Syap1 (Synapse-associated protein 1), Mus musculus

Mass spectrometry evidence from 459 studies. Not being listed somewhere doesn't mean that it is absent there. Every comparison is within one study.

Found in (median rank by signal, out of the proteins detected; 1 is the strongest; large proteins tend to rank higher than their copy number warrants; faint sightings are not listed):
  mini-oocytes; rank 440 of 6000 (1 study)
  epididymal white adipose tissue; rank 630 of 4800 (5 studies, 500 to 890)
  renal proximal tubule cells; rank 480 of 2000 (1 study)
  liver sinusoidal endothelial cells; rank 1000 of 6500 (1 study)
  cultured microglia; rank 1100 of 7000 (1 study)
  spermatocytes; rank 1200 of 7000 (1 study)
  testis; rank 1000 of 5100 (8 studies, middle half 560 to 1500)
  IMG microglial cells; rank 1300 of 8100 (1 study)
  granulosa cells; rank 870 of 3200 (1 study)
  lung fibroblasts; rank 1400 of 7100 (1 study)
  pancreatic cancer organoids; rank 1200 of 5100 (1 study)
  gonadal adipose tissue; rank 1400 of 6400 (1 study)
  brown adipose tissue; rank 1200 of 4700 (7 studies, 480 to 3600)
  GT1-7 cells; rank 1100 of 3700 (1 study)
  pancreatic islets; rank 1400 of 5900 (5 studies, 1200 to 2700)
  CLU177 cells; rank 1200 of 4100 (1 study)
  sublingual gland; rank 1200 of 3900 (1 study)
  mast cells; rank 1600 of 6600 (1 study)
  intestinal epithelial cells; rank 1600 of 7300 (1 study)
  bone marrow-derived macrophages (Mus musculus with Mycobacterium avium); rank 910 of 2100 (1 study)
  pericytes; rank 1400 of 5000 (1 study)
  podocytes; rank 1700 of 7400 (1 study)
  subcutaneous white adipose tissue; rank 1600 of 6100 (3 studies, 1500 to 1700)
  colon epithelial cells; rank 1600 of 5800 (4 studies, 1000 to 1900)
  ovary; rank 1700 of 6900 (2 studies, 1600 to 1900)
  spermatogonia; rank 1600 of 5900 (2 studies, 1500 to 1700)
  forebrain; rank 1800 of 7600 (1 study)
  macrophages; rank 1600 of 5500 (2 studies, 1200 to 2000)
  lung adenocarcinoma cells; rank 1600 of 5500 (1 study)
  mammary xenograft tumor (Homo sapiens with Mus musculus); rank 2000 of 8100 (1 study)
  intestine; rank 1900 of 7600 (3 studies, 1600 to 3000)
  small cell lung cancer cells; rank 1700 of 5700 (1 study)
  TtT/GF cells; rank 990 of 2000 (1 study)
  cecum; rank 1500 of 4200 (1 study)
  colon epithelium (Mus musculus with Citrobacter rodentium); rank 1800 of 6300 (1 study)
  submandibular gland; rank 1400 of 3900 (1 study)
  gonadal white adipocytes; rank 2000 of 7600 (1 study)
  adipose tissue; rank 1800 of 6500 (1 study)
  full-grown oocytes; rank 1300 of 3200 (2 studies)
  pancreatic cancer cells; rank 1900 of 7100 (1 study)
  small intestine; rank 1700 of 5200 (1 study)
  femur; rank 1800 of 6200 (1 study)
  dentate gyrus; rank 1600 of 4700 (1 study)
  skin fibroblasts; rank 1700 of 5400 (1 study)
  muscle stem cells; rank 1800 of 5900 (2 studies, 1100 to 2500)
  colonic mucus; rank 930 of 1500 (1 study)
  Hoxb8-derived macrophages; rank 1700 of 5100 (2 studies, 1500 to 1900)
  diaphragm; rank 1900 of 6100 (1 study)
  bEnd.3 cells; rank 1800 of 5300 (2 studies, 1600 to 1900)
  MutuDC cells; rank 2000 of 6400 (1 study)
  3T3-L1 adipocytes; rank 1300 of 3000 (1 study)
  kidney abscess (Mus musculus with Staphylococcus aureus); rank 1100 of 2100 (1 study)
  embryo head; rank 2100 of 7400 (1 study)
  Paneth cells (Mus musculus with Salmonella enterica); rank 1700 of 4600 (1 study)
  calvarial osteoblasts; rank 1800 of 4800 (1 study)
  bone marrow-derived macrophages; rank 1800 of 5100 (11 studies, middle half 1700 to 2300)
  forearm bone; rank 2000 of 6400 (1 study)
  pancreas; rank 2100 of 7000 (3 studies, 1600 to 3700)
  pelvis; rank 2000 of 6100 (1 study)
  immortalized bone marrow-derived macrophages; rank 1600 of 3900 (4 studies, 1300 to 4100)
  proximal colon; rank 2000 of 5900 (1 study)
  astrocytes; rank 2200 of 6800 (2 studies, 2100 to 2200)
  LM3 cells; rank 2000 of 5800 (1 study)
  prefrontal cortex; rank 2100 of 6200 (3 studies, 2000 to 3000)
  round spermatids; rank 2100 of 6100 (2 studies, 1700 to 2500)
  oocytes; rank 1600 of 3600 (4 studies, 1000 to 1700)
  iKras PDAC cells; rank 1900 of 5100 (1 study)
  kidney; rank 2100 of 5800 (19 studies, middle half 1900 to 2800)
  liver endothelial cells; rank 1800 of 4100 (1 study)
  1-cell embryo; rank 1400 of 2500 (1 study)
  cortical astrocytes; rank 2200 of 6500 (1 study)
  liver; rank 2000 of 5200 (68 studies, middle half 1600 to 2400)
  ML-1 cells; rank 2300 of 7000 (1 study)
  C2C12 myoblasts; rank 1200 of 1700 (1 study)
  abscess interface (Mus musculus with Staphylococcus aureus); rank 1300 of 2200 (1 study)
  BV-2 cells; rank 2200 of 6100 (4 studies, 58 to 3900)
  cerebellum; rank 1900 of 4500 (6 studies, 1300 to 3900)
  NSC-34 cells; rank 2300 of 6300 (1 study)
  microglia; rank 2300 of 6300 (7 studies, 1600 to 4900)
  mammary tumor cells; rank 1500 of 2700 (1 study)
  hepatocytes; rank 2300 of 6600 (3 studies, 760 to 3500)
  MH22a cells; rank 2300 of 6300 (1 study)
  brain endothelial cells; rank 1900 of 4300 (5 studies, 1500 to 2900)
  kidney cortex; rank 1200 of 1800 (1 study)
  primary myoblasts; rank 2300 of 6000 (1 study)
  Paneth cells; rank 2000 of 4600 (1 study)
  lung neutrophils; rank 1800 of 3800 (1 study)
  cardiac endothelial cells; rank 1400 of 2100 (1 study)
  marginal zone B cells; rank 2100 of 4900 (1 study)
  splenic marginal zone B cells; rank 2100 of 4900 (1 study)
  natural killer cells; rank 2000 of 4600 (2 studies, 1800 to 2200)
  distal colon; rank 2400 of 6000 (1 study)
  large intestine; rank 2600 of 7300 (1 study)
  embryonic fibroblasts; rank 2400 of 5900 (22 studies, middle half 1400 to 2900)
  reticulocytes; rank 1600 of 2700 (1 study)
  reprogrammed hepatocytes; rank 2000 of 3800 (1 study)
  spinal cord neural stem cells; rank 2300 of 5400 (1 study)
  cortex; rank 2400 of 5400 (2 studies, 1800 to 2900)
  colon; rank 2400 of 5700 (6 studies, 1500 to 3600)
  spleen; rank 2800 of 7500 (9 studies, middle half 2600 to 3400)
  preosteoclasts; rank 2400 of 5600 (1 study)
  B16 cells; rank 2400 of 5600 (1 study)
  activated B cells; rank 2800 of 7800 (2 studies, 2700 to 3000)
  immortalized macrophages; rank 2300 of 4900 (1 study)
  glomerular endothelial cells; rank 2000 of 4000 (1 study)
  2-cell embryo; rank 1500 of 2200 (1 study)
  Neuro-2a cells; rank 2800 of 7200 (2 studies, 2600 to 2900)
  alveolar type 2 cells; rank 2000 of 3700 (1 study)
  blood progenitor cells; rank 3000 of 8300 (1 study)
  fibroblasts; rank 2600 of 6400 (2 studies, 2000 to 3300)
  neural retina; rank 2600 of 6200 (2 studies, 2300 to 2900)
  muscle-tendon junction; rank 1900 of 3400 (1 study)
  cerebral cortex; rank 2700 of 6500 (8 studies, middle half 2500 to 2800)
  hippocampal neurons; rank 2800 of 7300 (2 studies, 1800 to 3900)
  ileum; rank 2600 of 6100 (1 study)
  muscle; rank 2000 of 3500 (1 study)
  glomeruli; rank 3300 of 9700 (1 study)
  thymus; rank 3000 of 7900 (2 studies, 2900 to 3200)
  cortical neurons; rank 2600 of 5800 (6 studies, 1800 to 3600)
  peritoneal exudate cells; rank 2400 of 4700 (1 study)
  brain; rank 2600 of 5900 (30 studies, middle half 2400 to 3400)
  Y1 cells; rank 2000 of 3400 (1 study)
  oocytes and preimplantation embryos; rank 1800 of 2600 (1 study)
  peritoneal macrophages; rank 2800 of 6800 (1 study)
  hypothalamus; rank 2700 of 6300 (5 studies, 1600 to 4000)
  aorta; rank 2400 of 4600 (2 studies, 1600 to 3200)
  cortical thymic epithelial cells; rank 1900 of 2900 (1 study)
  lung; rank 2800 of 6300 (13 studies, middle half 2000 to 3200)
  E0771 cells; rank 2700 of 6000 (1 study)
  skeletal muscle; rank 2300 of 4200 (6 studies, 1400 to 3000)
  cortical neurons (Mus musculus with West Nile virus); rank 2500 of 4800 (1 study)
  nucleus accumbens; rank 2600 of 5400 (1 study)
  Hepa 1-6 cells; rank 2800 of 6100 (2 studies, 2300 to 3300)
  bone marrow neutrophils; rank 2200 of 3700 (2 studies, 1700 to 2700)
  B cells; rank 3000 of 6800 (2 studies, 2900 to 3000)
  visceral adipose tissue; rank 2900 of 6300 (2 studies, 2500 to 3200)
  bone marrow-derived dendritic cells; rank 2000 of 3200 (1 study)
  NIH-3T3 cells; rank 2600 of 5300 (6 studies, 1500 to 3800)
  heart left ventricle; rank 2400 of 4200 (1 study)
  hippocampus; rank 2700 of 5200 (23 studies, middle half 2100 to 3100)
  stomach; rank 3200 of 7700 (3 studies, 2900 to 3400)
  splenic red pulp macrophages; rank 3000 of 6400 (1 study)
  quadriceps muscle; rank 2400 of 4200 (2 studies, 1500 to 3300)
  neural stem cells; rank 2400 of 4000 (3 studies, 2000 to 4200)
  thalamus; rank 3500 of 8800 (1 study)
  morula; rank 2400 of 4300 (2 studies, 1300 to 3500)
  spleen T cells; rank 2200 of 3300 (1 study)
  Hoxb8-derived neutrophils; rank 2400 of 3900 (1 study)
  CD4+ T cells; rank 3100 of 6600 (4 studies, 2400 to 4800)
  lung tumor; rank 2700 of 5000 (2 studies, 1700 to 3700)
  cultured hippocampal neurons; rank 2500 of 4400 (1 study)
  gastrocnemius muscle; rank 2600 of 4700 (2 studies, 2300 to 2900)
  4-cell embryo; rank 2300 of 3600 (2 studies, 1300 to 3300)
  spinal cord; rank 2800 of 5300 (2 studies, 1400 to 4200)
  posterior presomitic mesoderm; rank 3300 of 7400 (1 study)
  synovial fluid cells; rank 2200 of 3100 (1 study)
  spleen B cells; rank 3000 of 5900 (2 studies, 2600 to 3400)
  corpus callosum; rank 2800 of 5100 (2 studies, 2400 to 3100)
  tendon; rank 2400 of 3600 (1 study)
  anterior presomitic mesoderm; rank 3400 of 7500 (1 study)
  C2C12 myotubes; rank 2500 of 3800 (3 studies, 1600 to 2700)
  right atrium; rank 3000 of 5500 (1 study)
  8-cell embryo; rank 2500 of 3900 (2 studies, 1500 to 3500)
  B16-F10 cells; rank 3400 of 7400 (1 study)
  hippocampal CA pyramidal cell layer; rank 2500 of 3800 (1 study)
  retina; rank 2700 of 4500 (6 studies, 1700 to 2800)
  hepatoma cells; rank 3700 of 8600 (1 study)
  alveolar macrophages; rank 2500 of 4000 (1 study)
  AML12 cells; rank 2600 of 4100 (3 studies, 1900 to 3500)
  cortico-hippocampal neurons; rank 2500 of 3800 (1 study)
  sciatic nerve; rank 3100 of 5800 (4 studies, 2000 to 4500)
  somites; rank 3500 of 7500 (1 study)
  activated splenocytes; rank 2900 of 5000 (1 study)
  CD8+ T cells; rank 3400 of 6900 (8 studies, middle half 2900 to 3600)
  spinal cord stem cell cultures; rank 3600 of 7700 (1 study)
  right ventricle; rank 3000 of 5100 (1 study)
  left atrium; rank 3100 of 5500 (1 study)
  cortical GFP-negative cells; rank 2600 of 3900 (2 studies, 2100 to 3200)
  subcutaneous adipose tissue; rank 3900 of 8700 (1 study)
  kidney medullary cells; rank 2700 of 4200 (1 study)
  AML cells; rank 3100 of 5600 (1 study)
  lymph node T cells; rank 3500 of 7000 (1 study)
  intestinal organoids; rank 2900 of 4600 (1 study)
  midbrain; rank 3000 of 5100 (1 study)
  heart; rank 2900 of 4800 (11 studies, middle half 2600 to 3200)
  paw skin; rank 3600 of 6900 (2 studies, 2900 to 4200)
  MII oocytes; rank 2800 of 4200 (2 studies, 2100 to 3400)
  LLC cells; rank 3200 of 5500 (1 study)
  blastocyst; rank 2800 of 4300 (2 studies, 2700 to 2900)
  calvaria; rank 2900 of 4600 (1 study)
  cytotoxic T cells; rank 3500 of 6600 (5 studies, 3200 to 4100)
  MIN6 cells; rank 4000 of 8300 (1 study)
  left ventricle; rank 3200 of 5300 (2 studies, 2700 to 3600)
  pancreatic epithelial cells; rank 3200 of 5400 (1 study)
  striatum; rank 3300 of 5700 (7 studies, 2200 to 4000)
  embryonic cerebral cortex; rank 3400 of 6200 (2 studies, 3300 to 3500)
  kidney tubules; rank 3400 of 6100 (2 studies, 3000 to 3900)
  N9 microglia; rank 3500 of 6300 (1 study)
  T cells; rank 3700 of 6800 (2 studies, 3400 to 4100)
  bone marrow inflammatory monocytes; rank 3700 of 6700 (1 study)
  Hoxb8 progenitor cells; rank 3200 of 4800 (1 study)
  Th2 cells; rank 3900 of 7100 (1 study)
  dorsal root ganglion; rank 4100 of 7900 (3 studies, 2800 to 5400)
  Ba/F3 cells; rank 3300 of 4900 (1 study)
  neuroblastoma tumor; rank 4200 of 8200 (2 studies, 3500 to 4900)
  mIMCD3 cells; rank 3500 of 5500 (1 study)
  tenocytes; rank 3700 of 6200 (1 study)
  glomerulus; rank 3800 of 6300 (3 studies, 2100 to 4100)
  cardiac outflow tract; rank 3800 of 6200 (1 study)
  spinal cord macrophages; rank 4500 of 8400 (1 study)
  hematopoietic progenitor cells; rank 4100 of 6600 (1 study)
  CGR8 cells; rank 3900 of 6000 (1 study)
  embryonic stem cells; rank 4300 of 7200 (4 studies, 3000 to 5300)
  RAW264.7 cells; rank 4200 of 6200 (1 study)
  kidney glomerulus; rank 5700 of 8800 (1 study)
  primary neurons; rank 6300 of 9200 (1 study)

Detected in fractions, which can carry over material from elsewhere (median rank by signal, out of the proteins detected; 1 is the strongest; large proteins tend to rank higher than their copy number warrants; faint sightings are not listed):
  primary myoblasts, cytoplasm; rank 1100 of 3800 (1 study)
  gonadal white adipocytes, culture medium; rank 2000 of 6900 (1 study)
  cerebral cortex, synaptoneurosomes; rank 2400 of 8600 (1 study)

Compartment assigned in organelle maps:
  cytoplasm; liver

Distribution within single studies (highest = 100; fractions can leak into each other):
  cultured microglia 100, BV-2 cells 46, microglia 30
  gonadal adipose tissue 100, subcutaneous white adipose tissue 81, small intestine 68, kidney 65, down to bone marrow 10
  dorsal spinal cord 100, dorsal root ganglion 49, paw skin 41, sciatic nerve 33

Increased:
  LPS + IL-4 stimulation vs naive, in primary B cells from mouse lymph nodes, activated in culture: 1.7× (n=3)
  activated vs naive, in primary B cells from mouse lymph nodes: 1.6× (n=3)
  LPS and IL-4 (24 h) vs naive, in CD19+ B cells sorted from lymph nodes of adult C57BL/6 mice: 1.7× (n=3)
  wild-type C. rodentium-attached cells (6 dpi) vs uninfected, in EpCAM+ colonic epithelial cells sorted from distal colon of C57BL/6 mice: 1.7× (n=3)
  CRM12 C. rodentium-attached cells (6 dpi) vs uninfected, in EpCAM+ colonic epithelial cells sorted from distal colon of C57BL/6 mice: 1.4× (n=3)
  C. rodentium-attached vs non-attached cells, wild-type infection at 6 dpi, in EpCAM+ colonic epithelial cells sorted from distal colon of C57BL/6 mice: 1.3× (n=3)
  day 4 neutrophils vs day 0 progenitors, control cells, in neutrophils differentiated from mouse Hoxb8 cells for 4 days vs mouse Hoxb8 cell-derived progenitors, before differentiation: 1.6× (n=3)
  high-fat diet-induced obesity vs chow-fed control, in inguinal white adipose tissue of adult male C57BL/6J mice: 2.3× (n=5)
  hepatocyte-specific HyD-LIR-Venus expression (Alb-Cre) vs HyD-LIR flox/flox control without Cre, in livers of 5-week-old HyD-LIR flox/flox mice: 2.1×
  hepatocyte Tsc1 knockout with RagA GTP vs wild type, in livers of adult female mice after 24 h fasting: 1.7× (n=4)
  advanced NASH (fibrotic) vs normal, in liver of mice: 1.6× (n=8)
  hepatocyte-specific Atg7 knockout vs control, in cytoplasmic fraction of livers from 3-month-old C57BL/6 mice: 2.7×
  hepatocyte Atg7 knockout with p62 S351A vs control, in cytoplasmic fraction of livers from 3-month-old C57BL/6 mice: 2.2×
  Neisseria OMVs (50 µg/mL, 24 h) vs PBS, in mouse macrophages in culture: 1.8× (n=3)
  4F mini-oocytes (day 21) vs in vivo fully grown oocytes, in oocyte-like cells (mini-oocytes) induced in culture from mouse embryonic stem cells vs fully grown oocytes collected from ovaries of mice: 4.4× (n=3)
  8F mini-oocytes (day 21) vs in vivo fully grown oocytes, in oocyte-like cells (mini-oocytes) induced in culture from mouse embryonic stem cells vs fully grown oocytes collected from ovaries of mice: 3.2× (n=3)
  beta-cell Atg7 knockout vs littermate control, in islets of Langerhans from young adult mice: 1.4× (n=3)
  Pkp2 conditional knockout vs control, in right ventricle of mice: 1.3× (n=5)
  Mov10l1 conditional knockout vs littermate control, in testes of adult mice: 2.4× (n=5)

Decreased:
  blastocyst vs full-grown oocyte, in blastocysts from C57BL/6J female x PWK/PhJ male mice, cultured in vitro from 8-cell embryos vs full-grown oocytes of C57BL/6J female mice: 5.3× (n=2)
  NMDA-induced chemical LTD vs untreated, in primary cortical neurons cultured from E16.5 C57BL/6 mouse embryos: 1.4× (n=4)
  72 h of epiblast-like cell induction vs untreated, in mouse embryonic stem cells (E14TG2a) differentiated towards epiblast-like cells: 1.9× (n=4)
  XO vs XX wild type, in female 1.8 XX mouse embryonic stem cells: 1.7× (n=6)
  epiblast-like cells (48 h differentiation) vs naive embryonic stem cells, both wild type, in epiblast-like cells differentiated for 48 h from mouse J1 embryonic stem cells vs naive mouse J1 embryonic stem cells cultured in 2i/LIF: 3.5× (n=3)
  8 weeks high-fat diet vs 8 weeks regular chow, in epididymal visceral white adipose tissue of mice: 3.9× (n=5)
  4 weeks high-fat diet then 4 weeks chow vs 8 weeks regular chow, in epididymal visceral white adipose tissue of mice: 3.9× (n=5)
  p62 T352A knock-in vs p62 wild type, both with hepatocyte Atg7 knockout, in cytoplasmic fraction of livers from 3-month-old C57BL/6 mice: 1.9×
  postnatal day 21 vs day 15, in oocytes isolated from mouse ovaries: 1.8× (n=6)
  24 h 2D culture of primary hepatocytes vs whole liver, in primary hepatocytes isolated from liver of adult male C57BL/6NTac mice and 2D-cultured vs liver of adult male C57BL/6NTac mice: 4× (n=8)
  Mfn2 knockout vs control, at 8 weeks, in YFP-high sorted Purkinje neurons of mice: 1.9× (n=3)

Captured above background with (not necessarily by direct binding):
  astrocyte TurboID pull-down vs tdTomato control pull-down, both PBS-injected, in streptavidin pull-downs of biotinylated proteins from cortex of adult mice with astrocyte-specific AAV expression: 4.1× (n=3)
  astrocyte TurboID pull-down vs tdTomato control pull-down, both LPS-injected, in streptavidin pull-downs of biotinylated proteins from cortex of adult mice with astrocyte-specific AAV expression: 4.3× (n=3)
  TMEM192-3xHA anti-HA LysoIP vs untagged background, cells expressing human APOE3, in anti-HA lysosome immunoprecipitates from mouse Neuro-2a neuroblastoma cells: 11× (n=3)

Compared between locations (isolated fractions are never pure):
  distal vs proximal colon epithelium, in Mus musculus: 4.2× lower (n=4)
  dorsal spinal cord vs dorsal root ganglia, in Mus musculus: 2× higher (n=6)
  kidney vs brain, in Mus musculus: 1.5× higher (n=2)
  liver vs brain, in Mus musculus: 1.4× higher (n=2)
  mesangial cells vs endothelial cells, in Mus musculus: 2.4× lower (n=5)
  pDC vs cDC1, in Mus musculus: 1.6× higher (n=4)
  podocytes vs endothelial cells, in Mus musculus: 1.9× lower (n=5)

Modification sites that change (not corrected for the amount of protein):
  S100 phosphorylation (Q9D5V6): human ULK1 re-expression vs vector control, both starved in HBSS, in ULK1/ULK2 double knockout mouse embryonic fibroblasts: 15× higher (n=5)
  S245 phosphorylation (Q9D5V6): chronic insulin vs untreated, both insulin-stimulated, in mouse 3T3-L1 adipocytes differentiated in culture: 1.9× higher (n=4)
  S245 phosphorylation (Q9D5V6): antimycin A vs untreated, both insulin-stimulated, in mouse 3T3-L1 adipocytes differentiated in culture: 3× higher (n=4)
  S245 phosphorylation (Q9D5V6): antimycin A vs untreated, both unstimulated, in mouse 3T3-L1 adipocytes differentiated in culture: 2.8× higher (n=4)
  S298 phosphorylation (Q9D5V6): insulin (100 nM, 10 min) vs no insulin, in control cells, in mouse 3T3-L1 adipocytes differentiated in culture: 2.4× lower (n=6)
  S298 phosphorylation (Q9D5V6): insulin (100 nM, 10 min) vs no insulin, in dexamethasone-treated cells, in mouse 3T3-L1 adipocytes differentiated in culture: 2.5× lower (n=4)
  S298 phosphorylation (Q9D5V6): insulin (100 nM, 10 min) vs no insulin, in MPQ-treated cells, in mouse 3T3-L1 adipocytes differentiated in culture: 1.9× lower (n=4)
  S298 phosphorylation (Q9D5V6): antimycin A vs untreated, both insulin-stimulated, in mouse 3T3-L1 adipocytes differentiated in culture: 2.5× higher (n=4)
  S39 phosphorylation (Q9D5V6): HBSS starvation (1 h) vs fed DMEM, in ULK1-re-expressing cells, in ULK1/ULK2 double knockout mouse embryonic fibroblasts: 1.8× higher (n=5)
  S42 phosphorylation (Q9D5V6): HBSS starvation (1 h) vs fed DMEM, in ULK1-re-expressing cells, in ULK1/ULK2 double knockout mouse embryonic fibroblasts: 1.9× higher (n=5)
  T262 phosphorylation (Q9D5V6): chronic insulin vs untreated, both insulin-stimulated, in mouse 3T3-L1 adipocytes differentiated in culture: 1.7× higher (n=4)
  Y74 phosphotyrosine (Q9D5V6): Fgfr2 lacking exon 18 vs full-length Fgfr2, in mouse NMuMG mammary epithelial cells stably expressing the indicated construct: 1.8× higher (n=3)